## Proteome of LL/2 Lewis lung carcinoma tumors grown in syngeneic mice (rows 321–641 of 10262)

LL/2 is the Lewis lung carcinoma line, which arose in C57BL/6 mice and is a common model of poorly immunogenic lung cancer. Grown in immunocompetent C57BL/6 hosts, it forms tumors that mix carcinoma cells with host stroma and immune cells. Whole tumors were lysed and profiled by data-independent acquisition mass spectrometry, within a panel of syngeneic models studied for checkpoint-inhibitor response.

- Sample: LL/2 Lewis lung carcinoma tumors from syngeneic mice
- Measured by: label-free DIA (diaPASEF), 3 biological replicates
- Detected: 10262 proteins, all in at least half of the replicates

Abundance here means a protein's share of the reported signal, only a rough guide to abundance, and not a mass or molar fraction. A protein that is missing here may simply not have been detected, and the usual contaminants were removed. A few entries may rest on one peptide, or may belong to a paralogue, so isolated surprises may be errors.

Gene	Protein id	Name	Share (%)
Rpl32	P62911	Large ribosomal subunit protein eL32	0.062
Bsg	P18572	Basigin	0.061
Rbmxl1	Q91VM5	RNA binding motif protein, X-linked-like-1	0.061
Gdi2	Q61598	Rab GDP dissociation inhibitor beta	0.061
Snrpd2	P62317	Small nuclear ribonucleoprotein Sm D2	0.061
Maoa	Q64133	Amine oxidase [flavin-containing] A	0.061
Pgd	Q9DCD0	6-phosphogluconate dehydrogenase, decarboxylating	0.061
Gpx1	P11352	Glutathione peroxidase 1	0.06
Rbm8a	Q9CWZ3	RNA-binding protein 8A	0.06
Calu	O35887	Calumenin	0.06
Rpl26	P61255	Large ribosomal subunit protein uL24	0.059
Ssb	P32067	Lupus La protein homolog	0.059
Ehd2	Q8BH64	EH domain-containing protein 2	0.059
Dpysl2	O08553	Dihydropyrimidinase-related protein 2	0.059
U2af2	P26369	Splicing factor U2AF 65 kDa subunit	0.058
Mthfd1l	Q3V3R1	Monofunctional C1-tetrahydrofolate synthase, mitochondrial	0.058
Sdhb	Q9CQA3	Succinate dehydrogenase [ubiquinone] iron-sulfur subunit, mitochondrial	0.057
Hint1	P70349	Adenosine 5'-monophosphoramidase HINT1	0.057
Capza2	P47754	F-actin-capping protein subunit alpha-2	0.057
Tmpo	Q61029	Lamina-associated polypeptide 2, isoforms beta/delta/epsilon/gamma	0.057
Sgpl1	Q8R0X7	Sphingosine-1-phosphate lyase 1	0.057
S100a13	P97352	Protein S100-A13	0.057
Gstp1	P19157	Glutathione S-transferase P 1	0.057
Nop58	Q6DFW4	Nucleolar protein 58	0.056
Flnc	Q8VHX6	Filamin-C	0.056
Idh2	P54071	Isocitrate dehydrogenase [NADP], mitochondrial	0.056
Ddx21	Q9JIK5	Nucleolar RNA helicase 2	0.055
Cct6a	P80317	T-complex protein 1 subunit zeta	0.055
Srsf6	Q3TWW8	Serine/arginine-rich splicing factor 6	0.055
Chchd3	Q9CRB9	MICOS complex subunit Mic19	0.055
C1qbp	O35658	Complement component 1 Q subcomponent-binding protein, mitochondrial	0.055
Idh3a	Q9D6R2	Isocitrate dehydrogenase [NAD] subunit alpha, mitochondrial	0.055
Esd	Q9R0P3	S-formylglutathione hydrolase	0.055
Sod1	P08228	Superoxide dismutase [Cu-Zn]	0.055
Pcna	P17918	Proliferating cell nuclear antigen	0.055
Actr2	P61161	Actin-related protein 2	0.055
Rps11	P62281	Small ribosomal subunit protein uS17	0.055
Rps28	P62858	Small ribosomal subunit protein eS28	0.055
Hspa4	Q61316	Heat shock 70 kDa protein 4	0.054
Tardbp	Q921F2	TAR DNA-binding protein 43	0.054
Rab2a	P53994	Ras-related protein Rab-2A	0.054
Shmt2	Q9CZN7	Serine hydroxymethyltransferase, mitochondrial	0.054
Ftl1	P29391	Ferritin light chain 1	0.054
Ndufs1	Q91VD9	NADH-ubiquinone oxidoreductase 75 kDa subunit, mitochondrial	0.054
Tecr	Q9CY27	Very-long-chain enoyl-CoA reductase	0.054
Hm13	Q9D8V0	Signal peptide peptidase	0.054
Hnrnpa0	Q9CX86	Heterogeneous nuclear ribonucleoprotein A0	0.054
Septin7	O55131	Septin-7	0.054
Itgb1	P09055	Integrin beta-1	0.053
Sfpq	Q8VIJ6	Splicing factor, proline- and glutamine-rich	0.053
Slc16a1	P53986	Monocarboxylate transporter 1	0.053
Tufm	Q8BFR5	Elongation factor Tu, mitochondrial	0.053
Ywhag	P61982	14-3-3 protein gamma	0.052
Rpl37a	P61514	Large ribosomal subunit protein eL43	0.052
Cox6b1	P56391	Cytochrome c oxidase subunit 6B1	0.052
Vat1	Q62465	Synaptic vesicle membrane protein VAT-1 homolog	0.052
Elob	P62869	Elongin-B	0.052
Dars1	Q922B2	Aspartate--tRNA ligase, cytoplasmic	0.052
Rpl35	Q6ZWV7	Large ribosomal subunit protein uL29	0.052
Gpd2	Q64521	Glycerol-3-phosphate dehydrogenase, mitochondrial	0.052
Myof	Q69ZN7	Myoferlin	0.052
Ndufs2	Q91WD5	NADH dehydrogenase [ubiquinone] iron-sulfur protein 2, mitochondrial	0.052
Slc3a2	P10852	Amino acid transporter heavy chain SLC3A2	0.052
Snrnp70	Q62376	U1 small nuclear ribonucleoprotein 70 kDa	0.052
Ssr1	Q9CY50	Translocon-associated protein subunit alpha	0.051
Dlst	Q9D2G2	Dihydrolipoyllysine-residue succinyltransferase component of 2-oxoglutarate dehydrogenase complex, mitochondrial	0.051
Ctsd	P18242	Cathepsin D	0.051
Erp29	P57759	Endoplasmic reticulum resident protein 29	0.051
Gnb2	P62880	Guanine nucleotide-binding protein G(I)/G(S)/G(T) subunit beta-2	0.051
Prdx3	P20108	Thioredoxin-dependent peroxide reductase, mitochondrial	0.051
Sacm1l	Q9EP69	Phosphatidylinositol-3-phosphatase SAC1	0.051
Vapa	Q9WV55	Vesicle-associated membrane protein-associated protein A	0.051
Acp1	Q9D358	Low molecular weight phosphotyrosine protein phosphatase	0.051
Alyref	O08583	THO complex subunit 4	0.051
Sec61b	Q9CQS8	Protein transport protein Sec61 subunit beta	0.05
Cct2	P80314	T-complex protein 1 subunit beta	0.05
Ube2v1	Q9CZY3	Ubiquitin-conjugating enzyme E2 variant 1	0.05
Ahcy	P50247	Adenosylhomocysteinase	0.05
Tmed9	Q99KF1	Transmembrane emp24 domain-containing protein 9	0.05
Sfxn3	Q91V61	Sideroflexin-3	0.05
Snd1	Q78PY7	Staphylococcal nuclease domain-containing protein 1	0.049
Kpnb1	P70168	Importin subunit beta-1	0.049
Srsf2	Q62093	Serine/arginine-rich splicing factor 2	0.049
Nup85	Q8R480	Nuclear pore complex protein Nup85	0.049
Fth1	P09528	Ferritin heavy chain	0.049
Eif2s1	Q6ZWX6	Eukaryotic translation initiation factor 2 subunit 1	0.049
Khsrp	Q3U0V1	Far upstream element-binding protein 2	0.049
Ilf2	Q9CXY6	Interleukin enhancer-binding factor 2	0.049
Prkcsh	O08795	Glucosidase 2 subunit beta	0.049
Atad3a	Q925I1	ATPase family AAA domain-containing protein 3A	0.049
Fh	P97807	Fumarate hydratase, mitochondrial	0.048
Sf3b1	Q99NB9	Splicing factor 3B subunit 1	0.048
Itgb2	P11835	Integrin beta-2	0.048
Stmn1	P54227	Stathmin	0.048
Trrap	Q80YV3	Transformation/transcription domain-associated protein	0.048
Anxa6	P14824	Annexin A6	0.048
Mthfd1	Q922D8	C-1-tetrahydrofolate synthase, cytoplasmic	0.048
Fasn	P19096	Fatty acid synthase	0.048
Pgrmc1	O55022	Membrane-associated progesterone receptor component 1	0.047
Hsd17b12	O70503	Very-long-chain 3-oxoacyl-CoA reductase	0.047
Lnpep	Q8C129	Leucyl-cystinyl aminopeptidase	0.047
Asah1	Q9WV54	Acid ceramidase	0.047
Aco2	Q99KI0	Aconitate hydratase, mitochondrial	0.047
Tln1	P26039	Talin-1	0.047
Nme1	P15532	Nucleoside diphosphate kinase A	0.047
Rpl24	Q8BP67	Large ribosomal subunit protein eL24	0.047
Sting1	Q3TBT3	Stimulator of interferon genes protein	0.047
Rab6a	P35279	Ras-related protein Rab-6A	0.047
Ddx3x	Q62167	ATP-dependent RNA helicase DDX3X	0.047
Ppp2cb	P62715	Serine/threonine-protein phosphatase 2A catalytic subunit beta isoform	0.046
Ak2	Q9WTP6	Adenylate kinase 2, mitochondrial	0.046
Acadm	P45952	Medium-chain specific acyl-CoA dehydrogenase, mitochondrial	0.046
Lrp1	Q91ZX7	Prolow-density lipoprotein receptor-related protein 1	0.046
Rbm3	O89086	RNA-binding protein 3	0.045
Anxa3	O35639	Annexin A3	0.045
Park7	Q99LX0	Parkinson disease protein 7 homolog	0.045
Hnrnpul2	Q00PI9	Heterogeneous nuclear ribonucleoprotein U-like protein 2	0.045
Hadha	Q8BMS1	Trifunctional enzyme subunit alpha, mitochondrial	0.045
Etfa	Q99LC5	Electron transfer flavoprotein subunit alpha, mitochondrial	0.045
Suclg1	Q9WUM5	Succinate--CoA ligase [ADP/GDP-forming] subunit alpha, mitochondrial	0.045
Iqgap1	Q9JKF1	Ras GTPase-activating-like protein IQGAP1	0.045
Fkbp1a	P26883	Peptidyl-prolyl cis-trans isomerase FKBP1A	0.045
Myl6b	Q8CI43	Myosin light chain 6B	0.044
Ahsa1	Q8BK64	Activator of 90 kDa heat shock protein ATPase homolog 1	0.044
Atp2a2	O55143	Sarcoplasmic/endoplasmic reticulum calcium ATPase 2	0.044
Luc7l2	Q7TNC4	Putative RNA-binding protein Luc7-like 2	0.044
Fcgr3	P08508	Low affinity immunoglobulin gamma Fc region receptor III	0.044
Dlat	Q8BMF4	Dihydrolipoyllysine-residue acetyltransferase component of pyruvate dehydrogenase complex, mitochondrial	0.044
Sh3bgrl3	Q91VW3	SH3 domain-binding glutamic acid-rich-like protein 3	0.044
Atp6v0d1	P51863	V-type proton ATPase subunit d 1	0.044
Ruvbl1	P60122	RuvB-like 1	0.044
Rnh1	Q91VI7	Ribonuclease inhibitor	0.044
Prps1	Q9D7G0	Ribose-phosphate pyrophosphokinase 1	0.044
Ppid	Q9CR16	Peptidyl-prolyl cis-trans isomerase D	0.043
Nnt	Q61941	NAD(P) transhydrogenase, mitochondrial	0.043
Samm50	Q8BGH2	Sorting and assembly machinery component 50 homolog	0.043
Psma6	Q9QUM9	Proteasome subunit alpha type-6	0.043
Eif2s3y	Q9Z0N2	Eukaryotic translation initiation factor 2 subunit 3, Y-linked	0.043
Rsl1d1	Q8BVY0	Ribosomal L1 domain-containing protein 1	0.043
Tpm1	P58771	Tropomyosin alpha-1 chain	0.043
Cavin1	O54724	Caveolae-associated protein 1	0.043
Sod2	P09671	Superoxide dismutase [Mn], mitochondrial	0.043
Manf	Q9CXI5	Mesencephalic astrocyte-derived neurotrophic factor	0.043
Tubb6	Q922F4	Tubulin beta-6 chain	0.043
Nudc	O35685	Nuclear migration protein nudC	0.042
Rps17	P63276	Small ribosomal subunit protein eS17	0.042
Pdha2	P35487	Pyruvate dehydrogenase E1 component subunit alpha, testis-specific form, mitochondrial	0.042
Krt18	P05784	Keratin, type I cytoskeletal 18	0.042
Khdrbs1	Q60749	KH domain-containing, RNA-binding, signal transduction-associated protein 1	0.042
Nedd4	P46935	E3 ubiquitin-protein ligase NEDD4	0.042
Capza1	P47753	F-actin-capping protein subunit alpha-1	0.042
Por	P37040	NADPH--cytochrome P450 reductase	0.042
Hic2	Q9JLZ6	Hypermethylated in cancer 2 protein	0.041
Ndufa13	Q9ERS2	NADH dehydrogenase [ubiquinone] 1 alpha subcomplex subunit 13	0.041
Rpl35a	O55142	Large ribosomal subunit protein eL33	0.041
Gar1	Q9CY66	H/ACA ribonucleoprotein complex subunit 1	0.041
Aldh9a1	Q9JLJ2	4-trimethylaminobutyraldehyde dehydrogenase	0.041
Lgals3	P16110	Galectin-3	0.041
Atp1b3	P97370	Sodium/potassium-transporting ATPase subunit beta-3	0.041
Atp2a1	Q8R429	Sarcoplasmic/endoplasmic reticulum calcium ATPase 1	0.041
Hsd17b4	P51660	Peroxisomal multifunctional enzyme type 2	0.041
Fkbp4	P30416	Peptidyl-prolyl cis-trans isomerase FKBP4	0.041
Acat1	Q8QZT1	Acetyl-CoA acetyltransferase, mitochondrial	0.041
Ces1d	Q8VCT4	Carboxylesterase 1D	0.041
Capzb	P47757	F-actin-capping protein subunit beta	0.041
Dync1h1	Q9JHU4	Cytoplasmic dynein 1 heavy chain 1	0.04
Apoa1	Q00623	Apolipoprotein A-I	0.04
Sec11a	Q9R0P6	Signal peptidase complex catalytic subunit SEC11A	0.04
Serpina1b	P22599	Alpha-1-antitrypsin 1-2	0.04
Arpc2	Q9CVB6	Actin-related protein 2/3 complex subunit 2	0.04
Psmd8	Q9CX56	26S proteasome non-ATPase regulatory subunit 8	0.04
Acaa1a	Q921H8	3-ketoacyl-CoA thiolase A, peroxisomal	0.04
Aldh18a1	Q9Z110	Delta-1-pyrroline-5-carboxylate synthase	0.04
Cand1	Q6ZQ38	Cullin-associated NEDD8-dissociated protein 1	0.04
Plp2	Q9R1Q7	Proteolipid protein 2	0.039
F13a1	Q8BH61	Coagulation factor XIII A chain	0.039
Pon3	Q62087	Serum paraoxonase/lactonase 3	0.039
Ryr1	E9PZQ0	Ryanodine receptor 1	0.039
Gtf3c4	Q8BMQ2	General transcription factor 3C polypeptide 4	0.039
Calm1/Calm2/Calm3	P0DP26	Calmodulin-1	0.039
Fus	P56959	RNA-binding protein FUS	0.039
Ap1b1	O35643	AP-1 complex subunit beta-1	0.039
Spcs2	Q9CYN2	Signal peptidase complex subunit 2	0.039
Ruvbl2	Q9WTM5	RuvB-like 2	0.039
Ermp1	Q3UVK0	Endoplasmic reticulum metallopeptidase 1	0.039
Dhx15	O35286	ATP-dependent RNA helicase DHX15	0.038
Tnpo1	Q8BFY9	Transportin-1	0.038
Pdcd6ip	Q9WU78	Programmed cell death 6-interacting protein	0.038
Trim28	Q62318	Transcription intermediary factor 1-beta	0.038
Krtcap2	Q5RL79	Dolichyl-diphosphooligosaccharide--protein glycosyltransferase subunit KCP2	0.038
Ndufv2	Q9D6J6	NADH dehydrogenase [ubiquinone] flavoprotein 2, mitochondrial	0.038
Erh	P84089	Enhancer of rudimentary homolog	0.038
Cep104	Q80V31	Centrosomal protein of 104 kDa	0.038
Hibadh	Q99L13	3-hydroxyisobutyrate dehydrogenase, mitochondrial	0.038
Hyou1	Q9JKR6	Hypoxia up-regulated protein 1	0.037
Bst2	Q8R2Q8	Bone marrow stromal antigen 2	0.037
Aprt	P08030	Adenine phosphoribosyltransferase	0.037
Snrpe	P62305	Small nuclear ribonucleoprotein E	0.037
Rab14	Q91V41	Ras-related protein Rab-14	0.037
Napa	Q9DB05	Alpha-soluble NSF attachment protein	0.037
Sec22b	O08547	Vesicle-trafficking protein SEC22b	0.037
Ndufb7	Q9CR61	NADH dehydrogenase [ubiquinone] 1 beta subcomplex subunit 7	0.037
Erlin2	Q8BFZ9	Erlin-2	0.037
Slc30a4	O35149	Probable proton-coupled zinc antiporter SLC30A4	0.037
Colgalt1	Q8K297	Procollagen galactosyltransferase 1	0.037
Etf1	Q8BWY3	Eukaryotic peptide chain release factor subunit 1	0.037
Ndufs3	Q9DCT2	NADH dehydrogenase [ubiquinone] iron-sulfur protein 3, mitochondrial	0.037
Samhd1	Q60710	Deoxynucleoside triphosphate triphosphohydrolase SAMHD1	0.037
Prpf8	Q99PV0	Pre-mRNA-processing-splicing factor 8	0.036
Man2a1	P27046	Alpha-mannosidase 2	0.036
mt-Nd3	P03899	NADH-ubiquinone oxidoreductase chain 3	0.036
Ranbp1	P34022	Ran-specific GTPase-activating protein	0.036
Eif1a	Q60872	Eukaryotic translation initiation factor 1A	0.036
Hnrnpf	Q9Z2X1	Heterogeneous nuclear ribonucleoprotein F	0.036
Esyt1	Q3U7R1	Extended synaptotagmin-1	0.036
Cox7c	P17665	Cytochrome c oxidase subunit 7C, mitochondrial	0.036
Lonp1	Q8CGK3	Lon protease homolog, mitochondrial	0.036
Get3	O54984	ATPase GET3	0.036
Eif6	O55135	Eukaryotic translation initiation factor 6	0.036
Cap1	P40124	Adenylyl cyclase-associated protein 1	0.036
Prpf19	Q99KP6	Pre-mRNA-processing factor 19	0.036
Stoml2	Q99JB2	Stomatin-like protein 2, mitochondrial	0.035
Cct5	P80316	T-complex protein 1 subunit epsilon	0.035
Mgst3	Q9CPU4	Glutathione S-transferase 3, mitochondrial	0.035
Eif3c	Q8R1B4	Eukaryotic translation initiation factor 3 subunit C	0.035
Lman1	Q9D0F3	Protein ERGIC-53	0.035
Mrpl12	Q9DB15	Large ribosomal subunit protein bL12m	0.035
Oxct1	Q9D0K2	Succinyl-CoA:3-ketoacid coenzyme A transferase 1, mitochondrial	0.035
Txndc5	Q91W90	Thioredoxin domain-containing protein 5	0.035
Septin9	Q80UG5	Septin-9	0.035
Lrpprc	Q6PB66	Leucine-rich PPR motif-containing protein, mitochondrial	0.035
Ostc	Q78XF5	Oligosaccharyltransferase complex subunit OSTC	0.035
Sec61a1	P61620	Protein transport protein Sec61 subunit alpha isoform 1	0.035
Snrpa	Q62189	U1 small nuclear ribonucleoprotein A	0.035
Dpysl4	O35098	Dihydropyrimidinase-related protein 4	0.035
Fkbp2	P45878	Peptidyl-prolyl cis-trans isomerase FKBP2	0.035
Psmb4	P99026	Proteasome subunit beta type-4	0.035
Atp5f1e	P56382	ATP synthase F(1) complex subunit epsilon, mitochondrial	0.035
Tpm2	P58774	Tropomyosin beta chain	0.035
Ybx3	Q9JKB3	Y-box-binding protein 3	0.034
Fn1	P11276	Fibronectin	0.034
Tmem109	Q3UBX0	Voltage-gated monoatomic cation channel TMEM109	0.034
Rab10	P61027	Ras-related protein Rab-10	0.034
Psmc3	O88685	26S proteasome regulatory subunit 6A	0.034
Rhoa	Q9QUI0	Transforming protein RhoA	0.034
Nans	Q99J77	N-acetylneuraminate-9-phosphate synthase	0.034
Mlec	Q6ZQI3	Malectin	0.034
Eif4a3	Q91VC3	Eukaryotic initiation factor 4A-III	0.034
Nup93	Q8BJ71	Nuclear pore complex protein Nup93	0.034
Arpc1b	Q9WV32	Actin-related protein 2/3 complex subunit 1B	0.034
Cyb5a	P56395	Cytochrome b5	0.034
Rps24	P62849	Small ribosomal subunit protein eS24	0.034
Oat	P29758	Ornithine aminotransferase, mitochondrial	0.033
Ogdh	Q60597	2-oxoglutarate dehydrogenase complex component E1	0.033
Snrpa1	P57784	U2 small nuclear ribonucleoprotein A'	0.033
Acad9	Q8JZN5	Complex I assembly factor ACAD9, mitochondrial	0.033
Prmt1	Q9JIF0	Protein arginine N-methyltransferase 1	0.033
Septin1	P42209	Septin-1	0.033
Tor1aip1	Q921T2	Torsin-1A-interacting protein 1	0.033
Flnb	Q80X90	Filamin-B	0.033
Rab1b	Q9D1G1	Ras-related protein Rab-1B	0.033
H1-4	P43274	Histone H1.4	0.033
Matr3	Q8K310	Matrin-3	0.033
Top2a	Q01320	DNA topoisomerase 2-alpha	0.033
Hpx	Q91X72	Hemopexin	0.033
Rap1b	Q99JI6	Ras-related protein Rap-1b	0.033
G6pdx	Q00612	Glucose-6-phosphate 1-dehydrogenase X	0.033
Lamc1	P02468	Laminin subunit gamma-1	0.033
Lap3	Q9CPY7	Cytosol aminopeptidase	0.033
Fkbp10	Q61576	Peptidyl-prolyl cis-trans isomerase FKBP10	0.033
Nceh1	Q8BLF1	Neutral cholesterol ester hydrolase 1	0.033
Tap2	P36371	Antigen peptide transporter 2	0.033
Sh3bgrl	Q9JJU8	Adapter Sh3bgrl	0.032
Psma4	Q9R1P0	Proteasome subunit alpha type-4	0.032
Tomm70	Q9CZW5	Mitochondrial import receptor subunit TOM70	0.032
Npc2	Q9Z0J0	NPC intracellular cholesterol transporter 2	0.032
Pgrmc2	Q80UU9	Membrane-associated progesterone receptor component 2	0.032
Mtap	Q9CQ65	S-methyl-5'-thioadenosine phosphorylase	0.032
Gmps	Q3THK7	GMP synthase [glutamine-hydrolyzing]	0.032
Nap1l4	Q78ZA7	Nucleosome assembly protein 1-like 4	0.032
Tfrc	Q62351	Transferrin receptor protein 1	0.032
Cptp	Q8BS40	Ceramide-1-phosphate transfer protein	0.032
Api5	O35841	Apoptosis inhibitor 5	0.032
Copa	Q8CIE6	Coatomer subunit alpha	0.032
Ppp2r1a	Q76MZ3	Serine/threonine-protein phosphatase 2A 65 kDa regulatory subunit A alpha isoform	0.032
Pias4	Q9JM05	E3 SUMO-protein ligase PIAS4	0.032
Sar1b	Q9CQC9	Small COPII coat GTPase SAR1B	0.032
Arpc5	Q9CPW4	Actin-related protein 2/3 complex subunit 5	0.032
Taldo1	Q93092	Transaldolase	0.032
Nop2	Q922K7	28S rRNA (cytosine-C(5))-methyltransferase	0.032
Col6a1	Q04857	Collagen alpha-1(VI) chain	0.032
Mtch2	Q791V5	Mitochondrial carrier homolog 2	0.032
Ctss	O70370	Cathepsin S	0.032
Nars1	Q8BP47	Asparagine--tRNA ligase, cytoplasmic	0.032
Slc25a11	Q9CR62	Mitochondrial 2-oxoglutarate/malate carrier protein	0.031
Rad23b	P54728	UV excision repair protein RAD23 homolog B	0.031
Slc25a1	Q8JZU2	Tricarboxylate transport protein, mitochondrial	0.031
Rtn3	Q9ES97	Reticulon-3	0.031
Hdac1	O09106	Histone deacetylase 1	0.031
Nsun2	Q1HFZ0	RNA cytosine C(5)-methyltransferase NSUN2	0.031
Psmd11	Q8BG32	26S proteasome non-ATPase regulatory subunit 11	0.031
Sfxn1	Q99JR1	Sideroflexin-1	0.031
Cacybp	Q9CXW3	Calcyclin-binding protein	0.031
Bub3	Q9WVA3	Mitotic checkpoint protein BUB3	0.031
Ptgs1	P22437	Prostaglandin G/H synthase 1	0.031
Rcc2	Q8BK67	Protein RCC2	0.031
Echs1	Q8BH95	Enoyl-CoA hydratase, mitochondrial	0.031
Fcgrt	Q61559	IgG receptor FcRn large subunit p51	0.031
Timm8a1	Q9WVA2	Mitochondrial import inner membrane translocase subunit Tim8 A	0.031
Vwa5a	Q99KC8	von Willebrand factor A domain-containing protein 5A	0.031
Hspg2	Q05793	Basement membrane-specific heparan sulfate proteoglycan core protein	0.031
Dnaja2	Q9QYJ0	DnaJ homolog subfamily A member 2	0.031
Slc4a1	P04919	Band 3 anion transport protein	0.03
Eloc	P83940	Elongin-C	0.03
Cept1	Q8BGS7	Choline/ethanolaminephosphotransferase 1	0.03
Mvp	Q9EQK5	Major vault protein	0.03
Surf4	Q64310	Surfeit locus protein 4	0.03
Ewsr1	Q61545	RNA-binding protein EWS	0.03
Hdlbp	Q8VDJ3	Vigilin	0.03
Copb1	Q9JIF7	Coatomer subunit beta	0.03
Mmaa	Q8C7H1	Methylmalonic aciduria type A homolog, mitochondrial	0.03